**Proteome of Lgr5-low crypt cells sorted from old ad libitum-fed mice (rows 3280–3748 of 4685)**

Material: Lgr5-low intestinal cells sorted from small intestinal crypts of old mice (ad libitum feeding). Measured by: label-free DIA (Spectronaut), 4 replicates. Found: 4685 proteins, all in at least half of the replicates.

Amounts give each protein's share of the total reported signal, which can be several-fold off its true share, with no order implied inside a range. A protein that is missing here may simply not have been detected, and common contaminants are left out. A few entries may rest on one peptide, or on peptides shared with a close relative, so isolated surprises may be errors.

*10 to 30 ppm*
symbol	protein
Aak1	AP2-associated protein kinase 1
Abcb1b	ATP-dependent translocase ABCB1
Abcd1	ATP-binding cassette sub-family D member 1
Abcf3	ATP-binding cassette sub-family F member 3
Ace2	Angiotensin-converting enzyme 2
Acnat1	Acyl-coenzyme A amino acid N-acyltransferase 1
Acox3	Peroxisomal acyl-coenzyme A oxidase 3
Acsm3	Acyl-coenzyme A synthetase ACSM3, mitochondrial
Acy3	N-acyl-aromatic-L-amino acid amidohydrolase (carboxylate-forming)
Adgrg7	Adhesion G-protein coupled receptor G7
Aga	N(4)-(beta-N-acetylglucosaminyl)-L-asparaginase
Agpat2	1-acyl-sn-glycerol-3-phosphate acyltransferase beta
Agpat5	1-acyl-sn-glycerol-3-phosphate acyltransferase epsilon
Akt1	RAC-alpha serine/threonine-protein kinase
Aldh1a7	Aldehyde dehydrogenase, cytosolic 1
Alkbh5	RNA demethylase ALKBH5
Ampd3	AMP deaminase 3
Anapc1	Anaphase-promoting complex subunit 1
Ankmy2	Ankyrin repeat and MYND domain-containing protein 2
Ankrd13a	Ankyrin repeat domain-containing protein 13A
Apaf1	Apoptotic protease-activating factor 1
Apoe	Apolipoprotein E
Arfip2	Arfaptin-2
Arfrp1	ADP-ribosylation factor-related protein 1
Arhgap17	Rho GTPase-activating protein 17
Arhgap18	Rho GTPase-activating protein 18
Arhgap27	Rho GTPase-activating protein 27
Arhgap5	Rho GTPase-activating protein 5
Arhgef1	Rho guanine nucleotide exchange factor 1
Arih2	E3 ubiquitin-protein ligase ARIH2
Armc6	Armadillo repeat-containing protein 6
Armh3	Armadillo-like helical domain-containing protein 3
Asah2	Neutral ceramidase
Ascc1	Activating signal cointegrator 1 complex subunit 1
Atg5	Autophagy protein 5
Atp1a4	Sodium/potassium-transporting ATPase subunit alpha-4
Atp2c1	Calcium-transporting ATPase type 2C member 1
Atp6ap2	Renin receptor
Atp6v1f	V-type proton ATPase subunit F
Atxn10	Ataxin-10
Bag3	BAG family molecular chaperone regulator 3
Bcar1	Breast cancer anti-estrogen resistance protein 1
Bcar3	Breast cancer anti-estrogen resistance protein 3 homolog
Bcl7c	B-cell CLL/lymphoma 7 protein family member C
Bet1	BET1 homolog
Bid	BH3-interacting domain death agonist
Brd2	Bromodomain-containing protein 2
C1galt1c1	C1GALT1-specific chaperone 1
Ca13	Carbonic anhydrase 13
Carnmt1	Carnosine N-methyltransferase
Cc2d1b	Coiled-coil and C2 domain-containing protein 1B
Ccdc134	Coiled-coil domain-containing protein 134
Ccl9	C-C motif chemokine 9
Ccz1	Vacuolar fusion protein CCZ1 homolog
Cdc16	Cell division cycle protein 16 homolog
Cdc23	Cell division cycle protein 23 homolog
Cdc26	Anaphase-promoting complex subunit CDC26
Cdc34	Ubiquitin-conjugating enzyme E2 R1
Cdc42bpb	Serine/threonine-protein kinase MRCK beta
Cdk5	Cyclin-dependent kinase 5
Cdkn2aipnl	CDKN2AIP N-terminal-like protein
Cfl2	Cofilin-2
Chaf1b	Chromatin assembly factor 1 subunit B
Chkb	Choline/ethanolamine kinase
Chmp4c	Charged multivesicular body protein 4c
Ckap4	Cytoskeleton-associated protein 4
Clca4a	Calcium-activated chloride channel regulator 4A
Clic5	Chloride intracellular channel protein 5
Clpb	Mitochondrial disaggregase
Clptm1l	Lipid scramblase CLPTM1L
Cnot10	CCR4-NOT transcription complex subunit 10
Cnot7	CCR4-NOT transcription complex subunit 7
Cnp	2',3'-cyclic-nucleotide 3'-phosphodiesterase
Coa6	Cytochrome c oxidase assembly factor 6 homolog
Cog2	Conserved oligomeric Golgi complex subunit 2
Commd5	COMM domain-containing protein 5
Cops7b	COP9 signalosome complex subunit 7b
Coq7	NADPH-dependent 3-demethoxyubiquinone 3-hydroxylase, mitochondrial
Cox16	Cytochrome c oxidase assembly protein COX16 homolog, mitochondrial
Crat	Carnitine O-acetyltransferase
Ctc1	CST complex subunit CTC1
Ctu2	Cytoplasmic tRNA 2-thiolation protein 2
Cul4b	Cullin-4B
Cwf19l1	CWF19-like protein 1
Cyb5r1	NADH-cytochrome b5 reductase 1
Cyfip2	Cytoplasmic FMR1-interacting protein 2
Cyp4b1	Cytochrome P450 4B1
Dcaf1	DDB1- and CUL4-associated factor 1
Dctn5	Dynactin subunit 5
Ddah1	N(G),N(G)-dimethylarginine dimethylaminohydrolase 1
Ddx20	Probable ATP-dependent RNA helicase DDX20
Ddx50	ATP-dependent RNA helicase DDX50
Ddx55	ATP-dependent RNA helicase DDX55
Dhx30	ATP-dependent RNA helicase DHX30
Dhx36	ATP-dependent DNA/RNA helicase DHX36
Dhx8	ATP-dependent RNA helicase DHX8
Dido1	Death-inducer obliterator 1
Dlg3	Disks large homolog 3
Dnah12	Dynein axonemal heavy chain 12
Dnajb1	DnaJ homolog subfamily B member 1
Dnajb12	DnaJ homolog subfamily B member 12
Dnm1	Dynamin-1
Dpep1	Dipeptidase 1
Dpp7	Dipeptidyl peptidase 2
Dpysl5	Dihydropyrimidinase-related protein 5
Dtx3l	E3 ubiquitin-protein ligase DTX3L
Dus3l	tRNA-dihydrouridine(47) synthase [NAD(P)(+)]-like
Dym	Dymeclin
Ears2	Nondiscriminating glutamyl-tRNA synthetase EARS2, mitochondrial
Eed	Polycomb protein EED
Egfr	Epidermal growth factor receptor
Eif1a	Eukaryotic translation initiation factor 1A
Eif4ebp1	Eukaryotic translation initiation factor 4E-binding protein 1
Eif4ebp2	Eukaryotic translation initiation factor 4E-binding protein 2
Elf1	ETS-related transcription factor Elf-1
Elmo3	Engulfment and cell motility protein 3
Elp2	Elongator complex protein 2
Endod1	Endonuclease domain-containing 1 protein
Epb41	Protein 4.1
Epb41l4b	Band 4.1-like protein 4B
Ephb3	Ephrin type-B receptor 3
Eps15	Epidermal growth factor receptor substrate 15
Erlec1	Endoplasmic reticulum lectin 1
Esrp2	Epithelial splicing regulatory protein 2
Esrra	Steroid hormone receptor ERR1
Esyt2	Extended synaptotagmin-2
Exosc8	Exosome complex component RRP43
Fam114a1	Protein Noxp20
Fam120c	Constitutive coactivator of PPAR-gamma-like protein 2
Fam3c	Protein FAM3C
Fam76b	Protein FAM76B
Fars2	Phenylalanine--tRNA ligase, mitochondrial
Fbxo3	F-box only protein 3
Fbxo30	F-box only protein 30
Fcgrt	IgG receptor FcRn large subunit p51
Fcho2	F-BAR domain only protein 2
Fdft1	Squalene synthase
Fhl2	Four and a half LIM domains protein 2
Fkbp15	FK506-binding protein 15
Fndc3a	Fibronectin type-III domain-containing protein 3A
Fut8	Alpha-(1,6)-fucosyltransferase
Fyb1	FYN-binding protein 1
Gabarapl2	Gamma-aminobutyric acid receptor-associated protein-like 2
Gal3st2	Galactose-3-O-sulfotransferase 2
Galnt6	Polypeptide N-acetylgalactosaminyltransferase 6
Galt	Galactose-1-phosphate uridylyltransferase
Gan	Gigaxonin
Gemin2	Gem-associated protein 2
Gemin5	Gem-associated protein 5
Gfer	FAD-linked sulfhydryl oxidase ALR
Gfm2	Ribosome-releasing factor 2, mitochondrial
Ggct	Gamma-glutamylcyclotransferase
Git1	ARF GTPase-activating protein GIT1
Glipr2	Golgi-associated plant pathogenesis-related protein 1
Gna13	Guanine nucleotide-binding protein subunit alpha-13
Gnpda1	Glucosamine-6-phosphate deaminase 1
Gnpda2	Glucosamine-6-phosphate deaminase 2
Golga7	Golgin subfamily A member 7
Gopc	Golgi-associated PDZ and coiled-coil motif-containing protein
Gpalpp1	GPALPP motifs-containing protein 1
Gpkow	G-patch domain and KOW motifs-containing protein
Grtp1	Growth hormone-regulated TBC protein 1
Gsdmc2	Gasdermin-C2
Gtf2e1	General transcription factor IIE subunit 1
Gtf3c5	General transcription factor 3C polypeptide 5
H2-T23	H-2 class I histocompatibility antigen, D-37 alpha chain
Hbs1l	HBS1-like protein
Hdac3	Histone deacetylase 3
Heatr3	HEAT repeat-containing protein 3
Higd1a	HIG1 domain family member 1A, mitochondrial
Hikeshi	Protein Hikeshi
Hint3	Adenosine 5'-monophosphoramidase HINT3
Hnf1a	Hepatocyte nuclear factor 1-alpha
Hpdl	4-hydroxyphenylpyruvate dioxygenase-like protein
Hs1bp3	HCLS1-binding protein 3
Hscb	Iron-sulfur cluster co-chaperone protein HscB
Hsdl1	Inactive hydroxysteroid dehydrogenase-like protein 1
Ifitm3	Interferon-induced transmembrane protein 3
Inpp5b	Type II inositol 1,4,5-trisphosphate 5-phosphatase
Ints1	Integrator complex subunit 1
Ints14	Integrator complex subunit 14
Ints4	Integrator complex subunit 4
Ipo11	Importin-11
Irgq	Immunity-related GTPase family Q protein
Isca2	Iron-sulfur cluster assembly 2 homolog, mitochondrial
Isy1	Pre-mRNA-splicing factor ISY1 homolog
Iyd	Iodotyrosine deiodinase 1
Jmjd6	Bifunctional arginine demethylase and lysyl-hydroxylase JMJD6
Kat7	Histone acetyltransferase KAT7
Keap1	Kelch-like ECH-associated protein 1
Kif11	Kinesin-like protein KIF11
Kif21a	Kinesin-like protein KIF21A
Kifc1	Kinesin-like protein KIFC1
Klc1	Kinesin light chain 1
Kri1	Protein KRI1 homolog
Kyat1	Kynurenine--oxoglutarate transaminase 1
L1cam	Neural cell adhesion molecule L1
Lamtor2	Ragulator complex protein LAMTOR2
Lancl2	LanC-like protein 2
Larp7	La-related protein 7
Las1l	Ribosomal biogenesis protein LAS1L
Leo1	RNA polymerase-associated protein LEO1
Lias	Lipoyl synthase, mitochondrial
Lig3	DNA ligase 3
Limd1	LIM domain-containing protein 1
Lmcd1	LIM and cysteine-rich domains protein 1
Lnpep	Leucyl-cystinyl aminopeptidase
Lpgat1	Acyl-CoA:lysophosphatidylglycerol acyltransferase 1
Lsm14a	Protein LSM14 homolog A
Lsm4	U6 snRNA-associated Sm-like protein LSm4
Lyplal1	Lysophospholipase-like protein 1
Mad1l1	Mitotic spindle assembly checkpoint protein MAD1
Mak16	Protein MAK16 homolog
Map2k4	Dual specificity mitogen-activated protein kinase kinase 4
Mars2	Methionine--tRNA ligase, mitochondrial
Mbd3	Methyl-CpG-binding domain protein 3
Mcee	Methylmalonyl-CoA epimerase, mitochondrial
Mcrip1	Mapk-regulated corepressor-interacting protein 1
Mcrip2	MAPK regulated corepressor interacting protein 2
Mecp2	Methyl-CpG-binding protein 2
Mettl1	tRNA (guanine-N(7)-)-methyltransferase
Mff	Mitochondrial fission factor
Mfn2	Mitofusin-2
Mgat4a	Alpha-1,3-mannosyl-glycoprotein 4-beta-N-acetylglucosaminyltransferase A
Minpp1	Multiple inositol polyphosphate phosphatase 1
Mipep	Mitochondrial intermediate peptidase
Mlxipl	Carbohydrate-responsive element-binding protein
Mms19	MMS19 nucleotide excision repair protein homolog
Mov10	Putative helicase MOV-10
Mphosph10	U3 small nucleolar ribonucleoprotein protein MPP10
Mphosph6	M-phase phosphoprotein 6
Mrfap1	MORF4 family-associated protein 1
Mrgbp	MRG/MORF4L-binding protein
Mrpl2	Large ribosomal subunit protein uL2m
Mrpl32	Large ribosomal subunit protein bL32m
Mrpl33	Large ribosomal subunit protein bL33m
Mrpl52	Large ribosomal subunit protein mL52
Mrpl54	Large ribosomal subunit protein mL54
Mrpl57	Large ribosomal subunit protein mL63
Mrps11	Small ribosomal subunit protein uS11m
Mta1	Metastasis-associated protein MTA1
Mtfr1l	Mitochondrial fission regulator 1-like
Mthfd2	Bifunctional methylenetetrahydrofolate dehydrogenase/cyclohydrolase, mitochondrial
Mtus1	Microtubule-associated tumor suppressor 1 homolog
Myo1e	Unconventional myosin-Ie
Naa30	N-alpha-acetyltransferase 30
Nabp2	SOSS complex subunit B1
Nadsyn1	Glutamine-dependent NAD(+) synthetase
Ncor1	Nuclear receptor corepressor 1
Ndc1	Nucleoporin NDC1
Nectin2	Nectin-2
Nek7	Serine/threonine-protein kinase Nek7
Ngdn	Neuroguidin
Nisch	Nischarin
Nmd3	60S ribosomal export protein NMD3
Nmes1	Normal mucosa of esophagus-specific gene 1 protein
Nmnat3	Nicotinamide/nicotinic acid mononucleotide adenylyltransferase 3
Nop14	Nucleolar protein 14
Nosip	Nitric oxide synthase-interacting protein
Npc1l1	NPC1-like intracellular cholesterol transporter 1
Nrf1	Nuclear respiratory factor 1
Nubp1	Cytosolic Fe-S cluster assembly factor NUBP1
Nudcd3	NudC domain-containing protein 3
Nudt2	Bis(5'-nucleosyl)-tetraphosphatase [asymmetrical]
Nudt3	Diphosphoinositol polyphosphate phosphohydrolase 1
Nudt4	Diphosphoinositol polyphosphate phosphohydrolase 2
Nudt9	ADP-ribose pyrophosphatase, mitochondrial
Nup37	Nucleoporin Nup37
Nup58	Nucleoporin p58/p45
Nvl	Nuclear valosin-containing protein-like
Nxt1	NTF2-related export protein 1
Oga	Protein O-GlcNAcase
Osbpl9	Oxysterol-binding protein-related protein 9
Otud6b	Deubiquitinase OTUD6B
Oxnad1	Oxidoreductase NAD-binding domain-containing protein 1
Oxsm	3-oxoacyl-[acyl-carrier-protein] synthase, mitochondrial
P01638	Ig kappa chain V-V region L6
P01654	Ig kappa chain V-III region PC 2880/PC 1229
Pals2	Protein PALS2
Parl	Presenilin-associated rhomboid-like protein, mitochondrial
Parp2	Poly [ADP-ribose] polymerase 2
Pcid2	PCI domain-containing protein 2
Pde4dip	Myomegalin
Pdia2	Protein disulfide-isomerase A2
Pex14	Peroxisomal membrane protein PEX14
Pex3	Peroxisomal biogenesis factor 3
Pex6	Peroxisomal ATPase PEX6
Pgm2l1	Glucose 1,6-bisphosphate synthase
Phyh	Phytanoyl-CoA dioxygenase, peroxisomal
Pigb	GPI alpha-1,2-mannosyltransferase 3
Pip4k2c	Phosphatidylinositol 5-phosphate 4-kinase type-2 gamma
Pkn2	Serine/threonine-protein kinase N2
Pkp4	Plakophilin-4
Plpp2	Phospholipid phosphatase 2
Plpp6	Polyisoprenoid diphosphate/phosphate phosphohydrolase PLPP6
Pml	Protein PML
Pnkp	Bifunctional polynucleotide phosphatase/kinase
Pno1	RNA-binding protein PNO1
Polb	DNA polymerase beta
Pole3	DNA polymerase epsilon subunit 3
Polr2g	DNA-directed RNA polymerase II subunit RPB7
Ppil4	Peptidyl-prolyl cis-trans isomerase-like 4
Ppm1b	Protein phosphatase 1B
Ppp1r2	Protein phosphatase inhibitor 2
Ppp1r9b	Neurabin-2
Ppp2r5a	Serine/threonine-protein phosphatase 2A 56 kDa regulatory subunit alpha isoform
Ppp3r1	Calcineurin subunit B type 1
Ppp6r1	Serine/threonine-protein phosphatase 6 regulatory subunit 1
Ppwd1	Peptidylprolyl isomerase domain and WD repeat-containing protein 1
Prap1	Proline-rich acidic protein 1
Prcp	Lysosomal Pro-X carboxypeptidase
Prim1	DNA primase small subunit
Prkaa2	5'-AMP-activated protein kinase catalytic subunit alpha-2
Prkab1	5'-AMP-activated protein kinase subunit beta-1
Prorp	Mitochondrial ribonuclease P catalytic subunit
Ptpn1	Tyrosine-protein phosphatase non-receptor type 1
Pts	6-pyruvoyl tetrahydrobiopterin synthase
Pusl1	tRNA pseudouridine synthase-like 1
Pwp2	Periodic tryptophan protein 2 homolog
Pygl	Glycogen phosphorylase, liver form
Q6PIU9	Uncharacterized protein FLJ45252 homolog
Q80WR5	UPF0688 protein C1orf174 homolog
Q9CWU4	UPF0690 protein C1orf52 homolog
Qrsl1	Glutamyl-tRNA(Gln) amidotransferase subunit A, mitochondrial
Rab17	Ras-related protein Rab-17
Rab4a	Ras-related protein Rab-4A
Rab8b	Ras-related protein Rab-8B
Rab9a	Ras-related protein Rab-9A
Rabl6	Rab-like protein 6
Rbbp5	Retinoblastoma-binding protein 5
Rbm27	RNA-binding protein 27
Rbm28	RNA-binding protein 28
Rbm33	RNA-binding protein 33
Rcl1	RNA 3'-terminal phosphate cyclase-like protein
Reg3g	Regenerating islet-derived protein 3-gamma
Retreg3	Reticulophagy regulator 3
Retsat	All-trans-retinol 13,14-reductase
Rexo2	Oligoribonuclease, mitochondrial
Rheb	GTP-binding protein Rheb
Ric8a	Chaperone Ric-8A
Rif1	Telomere-associated protein RIF1
Ripk1	Receptor-interacting serine/threonine-protein kinase 1
Rmdn1	Regulator of microtubule dynamics protein 1
Rnase1	Ribonuclease pancreatic
Rnaseh2c	Ribonuclease H2 subunit C
Rnf126	E3 ubiquitin-protein ligase RNF126
Rnf2	E3 ubiquitin-protein ligase RING2
Rnf20	E3 ubiquitin-protein ligase BRE1A
RO60	RNA-binding protein Ro60
Rock1	Rho-associated protein kinase 1
Rpp40	Ribonuclease P protein subunit p40
Rprd2	Regulation of nuclear pre-mRNA domain-containing protein 2
Rpusd4	Pseudouridylate synthase RPUSD4, mitochondrial
Rragc	Ras-related GTP-binding protein C
Rrp1b	Ribosomal RNA processing protein 1 homolog B
Rrp9	U3 small nucleolar RNA-interacting protein 2
Rsl24d1	Probable ribosome biogenesis protein RLP24
Rtf2	Replication termination factor 2
Sarg	Specifically androgen-regulated gene protein
Sco1	Protein SCO1 homolog, mitochondrial
Sco2	Protein SCO2 homolog, mitochondrial
Scyl1	N-terminal kinase-like protein
Sdcbp2	Syntenin-2
Sdf2l1	Stromal cell-derived factor 2-like protein 1
Selenoh	Selenoprotein H
Selenoo	Protein adenylyltransferase SelO, mitochondrial
Sema4b	Semaphorin-4B
Sepsecs	O-phosphoseryl-tRNA(Sec) selenium transferase
Setd2	Histone-lysine N-methyltransferase SETD2
Sfr1	Swi5-dependent recombination DNA repair protein 1 homolog
Shpk	Sedoheptulokinase
Siae	Sialate O-acetylesterase
Sigirr	Single Ig IL-1-related receptor
Sil1	Nucleotide exchange factor SIL1
Slc12a9	Solute carrier family 12 member 9
Slc1a3	Excitatory amino acid transporter 1
Slc25a45	Solute carrier family 25 member 45
Slc34a2	Sodium-dependent phosphate transport protein 2B
Slc7a7	Y+L amino acid transporter 1
Slx9	Ribosome biogenesis protein SLX9 homolog
Smad4	Mothers against decapentaplegic homolog 4
Smap2	Stromal membrane-associated protein 2
Smarca1	SWI/SNF-related matrix-associated actin-dependent regulator of chromatin subfamily A member 1
Smarcd1	SWI/SNF-related matrix-associated actin-dependent regulator of chromatin subfamily D member 1
Snx27	Sorting nexin-27
Soat2	Sterol O-acyltransferase 2
Sox9	Transcription factor SOX-9
Specc1l	Cytospin-A
Spin1	Spindlin-1
Spint1	Kunitz-type protease inhibitor 1
Spout1	28S rRNA (uridine-N(3))-methyltransferase
Sqle	Squalene monooxygenase
Srbd1	S1 RNA-binding domain-containing protein 1
Srp19	Signal recognition particle 19 kDa protein
Ss18	Protein SSXT
Stam2	Signal transducing adapter molecule 2
Stambp	STAM-binding protein
Stau1	Double-stranded RNA-binding protein Staufen homolog 1
Stn1	CST complex subunit STN1
Strip1	Striatin-interacting protein 1
Suz12	Polycomb protein Suz12
Svil	Supervillin
Svip	Small VCP/p97-interacting protein
Syap1	Synapse-associated protein 1
Taf10	Transcription initiation factor TFIID subunit 10
Taf8	Transcription initiation factor TFIID subunit 8
Tap1	Antigen peptide transporter 1
Tap2	Antigen peptide transporter 2
Tbc1d13	TBC1 domain family member 13
Tbce	Tubulin-specific chaperone E
Tbl1x	F-box-like/WD repeat-containing protein TBL1X
Tbl1xr1	F-box-like/WD repeat-containing protein TBL1XR1
Tcaf2	TRPM8 channel-associated factor 2
Thoc3	THO complex subunit 3
Timm29	Mitochondrial import inner membrane translocase subunit Tim29
Timmdc1	Complex I assembly factor TIMMDC1, mitochondrial
Tm6sf2	Transmembrane 6 superfamily member 2
Tmem165	Putative divalent cation/proton antiporter TMEM165
Tmt1b	Thiol S-methyltransferase TMT1B
Tnik	Traf2 and NCK-interacting protein kinase
Tns3	Tensin-3
Tollip	Toll-interacting protein
Tom1l1	TOM1-like protein 1
Tor1a	Torsin-1A
Tpmt	Thiopurine S-methyltransferase
Trappc2l	Trafficking protein particle complex subunit 2-like protein
Trmu	Mitochondrial tRNA-specific 2-thiouridylase 1
Tsen54	tRNA-splicing endonuclease subunit Sen54
Ttc27	Tetratricopeptide repeat protein 27
Tvp23b	Golgi apparatus membrane protein TVP23 homolog B
Txnl4a	Thioredoxin-like protein 4A
Uaca	Uveal autoantigen with coiled-coil domains and ankyrin repeats
Ube4a	Ubiquitin conjugation factor E4 A
Ubqln4	Ubiquilin-4
Ugt1a2	UDP-glucuronosyltransferase 1-2
Ugt1a6	UDP-glucuronosyltransferase 1A6
Unc45a	Protein unc-45 homolog A
Uros	Uroporphyrinogen-III synthase
Use1	Vesicle transport protein USE1
Usp19	Ubiquitin carboxyl-terminal hydrolase 19
Utp14a	U3 small nucleolar RNA-associated protein 14 homolog A
Utp4	U3 small nucleolar RNA-associated protein 4 homolog
Utp6	U3 small nucleolar RNA-associated protein 6 homolog
Vamp4	Vesicle-associated membrane protein 4
Vcpip1	Deubiquitinating protein VCPIP1
Vma22	Vacuolar ATPase assembly protein VMA22
Vps26c	Vacuolar protein sorting-associated protein 26C
Vps72	Vacuolar protein sorting-associated protein 72 homolog
Wapl	Wings apart-like protein homolog
Washc1	WASH complex subunit 1
Wdhd1	WD repeat and HMG-box DNA-binding protein 1
Wdr11	WD repeat-containing protein 11
Wdr33	pre-mRNA 3' end processing protein WDR33
Wdr73	Integrator complex assembly factor WDR73
Wdr74	WD repeat-containing protein 74
Wiz	Protein Wiz
Wnk2	Serine/threonine-protein kinase WNK2
Wtap	Pre-mRNA-splicing regulator WTAP
Xpot	Exportin-T
Xrcc1	DNA repair protein XRCC1
Yap1	Transcriptional coactivator YAP1
Yif1b	Protein YIF1B
Ylpm1	YLP motif-containing protein 1
Ythdc1	YTH domain-containing protein 1
Yy1/Yy2	Transcriptional repressor protein YY1
Zc3hc1	Zinc finger C3HC-type protein 1
Zfr	Zinc finger RNA-binding protein
Znf593	Zinc finger protein 593
Znf830	Zinc finger protein 830